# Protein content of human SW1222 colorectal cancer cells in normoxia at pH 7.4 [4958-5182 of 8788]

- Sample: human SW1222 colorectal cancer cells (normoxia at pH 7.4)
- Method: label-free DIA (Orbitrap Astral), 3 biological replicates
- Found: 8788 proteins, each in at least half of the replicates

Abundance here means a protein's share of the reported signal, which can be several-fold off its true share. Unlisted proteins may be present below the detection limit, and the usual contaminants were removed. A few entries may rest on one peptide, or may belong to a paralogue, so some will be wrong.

gene,description,abundance (ppm),detected_in
NDUFB5,"NADH dehydrogenase [ubiquinone] 1 beta subcomplex subunit 5, mitochondrial",9.2,3/3
DSC2,Desmocollin-2,9.2,3/3
CENPE,Centromere-associated protein E,9.2,3/3
NTHL1,Endonuclease III-like protein 1,9.1,3/3
INTS14,Integrator complex subunit 14,9.1,3/3
SEC14L2,SEC14-like protein 2,9.1,3/3
PLEKHA1,Pleckstrin homology domain-containing family A member 1,9.1,3/3
ZNF544,Zinc finger protein 544,9.1,3/3
FGFR1OP2,FGFR1 oncogene partner 2,9.1,3/3
NOS1AP,Carboxyl-terminal PDZ ligand of neuronal nitric oxide synthase protein,9.1,3/3
PHF3,PHD finger protein 3,9.1,3/3
GTPBP8,GTP-binding protein 8,9.1,3/3
FIGNL1,Fidgetin-like protein 1,9.1,3/3
IQSEC1,IQ motif and SEC7 domain-containing protein 1,9.1,3/3
SH2B1,SH2B adapter protein 1,9.1,3/3
FSD1L,FSD1-like protein,9.1,3/3
DMAC2L,"ATP synthase subunit s, mitochondrial",9.1,3/3
RHOF,Rho-related GTP-binding protein RhoF,9.1,3/3
KDM5A,Lysine-specific demethylase 5A,9,3/3
HDAC4,Histone deacetylase 4,9,3/3
RBPJ,Recombining binding protein suppressor of hairless,9,3/3
HPS6,BLOC-2 complex member HPS6,9,3/3
ING4,Inhibitor of growth protein 4,9,3/3
GRPEL2,"GrpE protein homolog 2, mitochondrial",9,3/3
TMEM11,"Transmembrane protein 11, mitochondrial",9,3/3
PFKFB2,"6-phosphofructo-2-kinase/fructose-2,6-bisphosphatase 2",9,3/3
TNK1,Non-receptor tyrosine-protein kinase TNK1,9,3/3
ABCB10,"ATP-binding cassette sub-family B member 10, mitochondrial",9,3/3
PEX1,Peroxisomal ATPase PEX1,9,3/3
KAT6A,Histone acetyltransferase KAT6A,9,3/3
ZNHIT2,Zinc finger HIT domain-containing protein 2,9,3/3
LYRM2,LYR motif-containing protein 2,9,3/3
RAB20,Ras-related protein Rab-20,9,3/3
S100A13,Protein S100-A13,9,3/3
NOC4L,Nucleolar complex protein 4 homolog,8.9,3/3
SIPA1L3,Signal-induced proliferation-associated 1-like protein 3,8.9,3/3
AGTPBP1,Cytosolic carboxypeptidase 1,8.9,3/3
YEATS4,YEATS domain-containing protein 4,8.9,3/3
OXNAD1,Oxidoreductase NAD-binding domain-containing protein 1,8.9,3/3
MRPS6,Small ribosomal subunit protein bS6m,8.9,3/3
SMARCD1,SWI/SNF-related matrix-associated actin-dependent regulator of chromatin subfamily D member 1,8.9,3/3
CASP2,Caspase-2,8.9,3/3
DOK1,Docking protein 1,8.9,3/3
DNAJB4,DnaJ homolog subfamily B member 4,8.9,3/3
HSPG2,Basement membrane-specific heparan sulfate proteoglycan core protein,8.9,3/3
MUC20,Mucin-20,8.9,3/3
LYRM4,LYR motif-containing protein 4,8.9,3/3
NKIRAS2,NF-kappa-B inhibitor-interacting Ras-like protein 2,8.9,3/3
GFER,FAD-linked sulfhydryl oxidase ALR,8.9,3/3
UFSP2,Ufm1-specific protease 2,8.9,3/3
SLC25A20,Mitochondrial carnitine/acylcarnitine carrier protein,8.9,3/3
SPECC1,Cytospin-B,8.8,3/3
PASK,PAS domain-containing serine/threonine-protein kinase,8.8,3/3
PPIC,Peptidyl-prolyl cis-trans isomerase C,8.8,3/3
BPNT2,"Golgi-resident adenosine 3',5'-bisphosphate 3'-phosphatase",8.8,3/3
KPNA3,Importin subunit alpha-4,8.8,3/3
EPN1,Epsin-1,8.8,3/3
PIK3R2,Phosphatidylinositol 3-kinase regulatory subunit beta,8.8,3/3
ARHGAP26,Rho GTPase-activating protein 26,8.8,3/3
PDP1,"[Pyruvate dehydrogenase [acetyl-transferring]]-phosphatase 1, mitochondrial",8.8,3/3
NSD2,Histone-lysine N-methyltransferase NSD2,8.8,3/3
SLC7A8,Large neutral amino acids transporter small subunit 2,8.8,3/3
PRAG1,Inactive tyrosine-protein kinase PRAG1,8.8,3/3
RAPGEF6,Rap guanine nucleotide exchange factor 6,8.8,3/3
UBE2B,Ubiquitin-conjugating enzyme E2 B,8.8,3/3
FAAH,Fatty-acid amide hydrolase 1,8.8,3/3
UCKL1,Uridine-cytidine kinase-like 1,8.8,3/3
ATG101,Autophagy-related protein 101,8.8,3/3
WDR24,GATOR2 complex protein WDR24,8.8,3/3
SELENOT,Thioredoxin reductase-like selenoprotein T,8.8,3/3
LDLR,Low-density lipoprotein receptor,8.8,3/3
YIPF6,Protein YIPF6,8.8,3/3
SDSL,Serine dehydratase-like,8.7,3/3
NAT14,Probable N-acetyltransferase 14,8.7,3/3
ASH1L,Histone-lysine N-methyltransferase ASH1L,8.7,3/3
TMEM30B,Cell cycle control protein 50B,8.7,3/3
SPG7,Mitochondrial inner membrane m-AAA protease component paraplegin,8.7,3/3
COP1,E3 ubiquitin-protein ligase COP1,8.7,3/3
PSME4,Proteasome activator complex subunit 4,8.7,3/3
HNF4G,Hepatocyte nuclear factor 4-gamma,8.7,3/3
IQGAP2,Ras GTPase-activating-like protein IQGAP2,8.7,3/3
SPATA13,Spermatogenesis-associated protein 13,8.7,3/3
KDM5C,Lysine-specific demethylase 5C,8.7,3/3
TMEM126A,Transmembrane protein 126A,8.7,3/3
ZMYM4,Zinc finger MYM-type protein 4,8.7,3/3
ENGASE,Cytosolic endo-beta-N-acetylglucosaminidase,8.7,3/3
CRLF3,Cytokine receptor-like factor 3,8.7,3/3
MPO,Myeloperoxidase,8.6,3/3
AGGF1,Angiogenic factor with G patch and FHA domains 1,8.6,3/3
OSBP2,Oxysterol-binding protein 2,8.6,3/3
SLC25A40,Mitochondrial glutathione transporter SLC25A40,8.6,3/3
CRTC2,CREB-regulated transcription coactivator 2,8.6,3/3
CDK13,Cyclin-dependent kinase 13,8.6,3/3
ICE2,Little elongation complex subunit 2,8.6,3/3
BARD1,BRCA1-associated RING domain protein 1,8.6,3/3
TBC1D17,TBC1 domain family member 17,8.6,3/3
HDDC2,5'-deoxynucleotidase HDDC2,8.6,3/3
JUNB,Transcription factor JunB,8.6,3/3
EEPD1,Endonuclease/exonuclease/phosphatase family domain-containing protein 1,8.6,3/3
CRYZ,Quinone oxidoreductase,8.6,3/3
BMI1,Polycomb complex protein BMI-1,8.6,3/3
ULK3,Serine/threonine-protein kinase ULK3,8.6,3/3
STIM1,Stromal interaction molecule 1,8.6,3/3
PNPLA6,Patatin-like phospholipase domain-containing protein 6,8.6,3/3
MID1,E3 ubiquitin-protein ligase Midline-1,8.6,3/3
GPN1,GPN-loop GTPase 1,8.6,3/3
DDX19B,ATP-dependent RNA helicase DDX19B,8.6,3/3
WLS,Protein wntless homolog,8.6,3/3
MOCS3,Adenylyltransferase and sulfurtransferase MOCS3,8.5,3/3
SQLE,Squalene monooxygenase,8.5,3/3
MEF2D,Myocyte-specific enhancer factor 2D,8.5,3/3
ZNF277,Zinc finger protein 277,8.5,3/3
CENATAC,Centrosomal AT-AC splicing factor,8.5,3/3
NME6,Nucleoside diphosphate kinase 6,8.5,3/3
NFYC,Nuclear transcription factor Y subunit gamma,8.5,3/3
TTC17,Tetratricopeptide repeat protein 17,8.5,3/3
COMMD3,COMM domain-containing protein 3,8.5,3/3
CLK2,Dual specificity protein kinase CLK2,8.5,3/3
DPF2,Zinc finger protein ubi-d4,8.5,3/3
RBM38/RBM24,RNA-binding protein 38,8.5,3/3
ETS2,Protein C-ets-2,8.5,3/3
TAF12,Transcription initiation factor TFIID subunit 12,8.5,3/3
MAL2,Protein MAL2,8.5,3/3
ATF7,Cyclic AMP-dependent transcription factor ATF-7,8.4,3/3
GLIPR2,Golgi-associated plant pathogenesis-related protein 1,8.4,3/3
SCFD2,Sec1 family domain-containing protein 2,8.4,3/3
CRABP2,Cellular retinoic acid-binding protein 2,8.4,2/3
FNTB,Protein farnesyltransferase subunit beta,8.4,3/3
PROSER2,Proline and serine-rich protein 2,8.4,3/3
ARRDC1,Arrestin domain-containing protein 1,8.4,3/3
NCK2,Cytoplasmic protein NCK2,8.4,3/3
TFE3,Transcription factor E3,8.4,3/3
FHIP2A,FHF complex subunit HOOK interacting protein 2A,8.4,3/3
DDX11,ATP-dependent DNA helicase DDX11,8.4,3/3
MRPL18,Large ribosomal subunit protein uL18m,8.4,3/3
OMA1,"Metalloendopeptidase OMA1, mitochondrial",8.4,3/3
GOLGA7,Golgin subfamily A member 7,8.4,3/3
TSR3,18S rRNA aminocarboxypropyltransferase,8.4,3/3
CHM,Rab proteins geranylgeranyltransferase component A 1,8.4,3/3
TCF25,Ribosome quality control complex subunit TCF25,8.4,3/3
LMBRD2,G-protein coupled receptor-associated protein LMBRD2,8.4,3/3
PARP9,Protein mono-ADP-ribosyltransferase PARP9,8.4,3/3
CROT,Peroxisomal carnitine O-octanoyltransferase,8.4,3/3
FBXO21,F-box only protein 21,8.4,2/3
DEF6,Differentially expressed in FDCP 6 homolog,8.3,3/3
LPIN1,Phosphatidate phosphatase LPIN1,8.3,3/3
SUMF1,Formylglycine-generating enzyme,8.3,3/3
CNOT6L,CCR4-NOT transcription complex subunit 6-like,8.3,3/3
MASTL,Serine/threonine-protein kinase greatwall,8.3,3/3
HERC2,E3 ubiquitin-protein ligase HERC2,8.3,3/3
C16orf87,UPF0547 protein C16orf87,8.3,3/3
MRTFB,Myocardin-related transcription factor B,8.3,3/3
INTS6,Integrator complex subunit 6,8.3,3/3
TYK2,Non-receptor tyrosine-protein kinase TYK2,8.3,3/3
FBXO30,F-box only protein 30,8.3,3/3
STAP2,Signal-transducing adaptor protein 2,8.3,3/3
PPP1R3D,Protein phosphatase 1 regulatory subunit 3D,8.3,3/3
TENT2,Poly(A) RNA polymerase GLD2,8.3,3/3
RMI1,RecQ-mediated genome instability protein 1,8.3,3/3
DLX6,Homeobox protein DLX-6,8.3,3/3
SNAP47,Synaptosomal-associated protein 47,8.3,3/3
KATNA1,Katanin p60 ATPase-containing subunit A1,8.3,3/3
NSMCE2,E3 SUMO-protein ligase NSE2,8.3,3/3
MTHFR,Methylenetetrahydrofolate reductase (NADPH),8.2,3/3
SH3D19,SH3 domain-containing protein 19,8.2,3/3
ELP5,Elongator complex protein 5,8.2,3/3
SECISBP2L,Selenocysteine insertion sequence-binding protein 2-like,8.2,3/3
TRAPPC14,Trafficking protein particle complex subunit 14,8.2,3/3
IRF8,Interferon regulatory factor 8,8.2,3/3
LGALS7,Galectin-7,8.2,3/3
ABCB8,Mitochondrial potassium channel ATP-binding subunit,8.2,3/3
GGTLC1,Glutathione hydrolase light chain 1,8.2,2/3
ELMOD2,ELMO domain-containing protein 2,8.2,3/3
PIK3C2A,Phosphatidylinositol 4-phosphate 3-kinase C2 domain-containing subunit alpha,8.2,3/3
ORMDL2,ORM1-like protein 2,8.2,3/3
CIC,Protein capicua homolog,8.2,3/3
GGACT,Gamma-glutamylaminecyclotransferase,8.2,3/3
PCSK9,Proprotein convertase subtilisin/kexin type 9,8.2,3/3
NAT1,Arylamine N-acetyltransferase 1,8.2,3/3
TTC19,"Tetratricopeptide repeat protein 19, mitochondrial",8.2,3/3
ARFIP2,Arfaptin-2,8.2,3/3
ATXN1L,Ataxin-1-like,8.2,3/3
PARD6B,Partitioning defective 6 homolog beta,8.2,3/3
RPUSD3,Mitochondrial mRNA pseudouridine synthase RPUSD3,8.2,3/3
MIB1,E3 ubiquitin-protein ligase MIB1,8.2,3/3
FUT1,"Galactoside alpha-(1,2)-fucosyltransferase 1",8.2,3/3
MYO9B,Unconventional myosin-IXb,8.2,3/3
UBE2G2,Ubiquitin-conjugating enzyme E2 G2,8.2,3/3
MAP4K5,Mitogen-activated protein kinase kinase kinase kinase 5,8.2,3/3
MEAF6,Chromatin modification-related protein MEAF6,8.2,3/3
ZNF292,Zinc finger protein 292,8.1,3/3
TOM1L1,TOM1-like protein 1,8.1,3/3
IKBIP,Inhibitor of nuclear factor kappa-B kinase-interacting protein,8.1,3/3
MTR,Methionine synthase,8.1,3/3
MED16,Mediator of RNA polymerase II transcription subunit 16,8.1,3/3
RFT1,Man(5)GlcNAc(2)-PP-dolichol translocation protein RFT1,8.1,3/3
POM121,Nuclear envelope pore membrane protein POM 121,8.1,3/3
USP25,Ubiquitin carboxyl-terminal hydrolase 25,8.1,3/3
ANO10,Anoctamin-10,8.1,3/3
RRAGC,Ras-related GTP-binding protein C,8.1,3/3
CIB1,Calcium and integrin-binding protein 1,8.1,3/3
JMJD4,2-oxoglutarate and iron-dependent oxygenase JMJD4,8.1,3/3
PFDN4,Prefoldin subunit 4,8.1,3/3
XPO4,Exportin-4,8.1,3/3
MTMR10,Myotubularin-related protein 10,8.1,3/3
CRYBG2,Beta/gamma crystallin domain-containing protein 2,8.1,3/3
VPS35L,VPS35 endosomal protein-sorting factor-like,8.1,3/3
SLBP,Histone RNA hairpin-binding protein,8.1,3/3
RFX5,DNA-binding protein RFX5,8.1,3/3
POLR2M,"DNA-directed RNA polymerase II subunit GRINL1A, isoforms 4/5",8,3/3
MTMR12,Myotubularin-related protein 12,8,3/3
SLC29A1,Equilibrative nucleoside transporter 1,8,3/3
SLC37A3,Sugar phosphate exchanger 3,8,3/3
ACTR8,Actin-related protein 8,8,3/3
KIF20B,Kinesin-like protein KIF20B,8,3/3
PTPRK,Receptor-type tyrosine-protein phosphatase kappa,8,3/3
DCAKD,Dephospho-CoA kinase domain-containing protein,8,3/3
PPM1F,Protein phosphatase 1F,8,3/3
RBCK1,RanBP-type and C3HC4-type zinc finger-containing protein 1,8,3/3
LGALS9,Galectin-9,8,3/3
MAP2K5,Dual specificity mitogen-activated protein kinase kinase 5,8,3/3
SIRT2,NAD-dependent protein deacetylase sirtuin-2,8,3/3
ME3,"NADP-dependent malic enzyme, mitochondrial",8,3/3
GM2A,Ganglioside GM2 activator,8,2/3
FOXM1,Forkhead box protein M1,8,3/3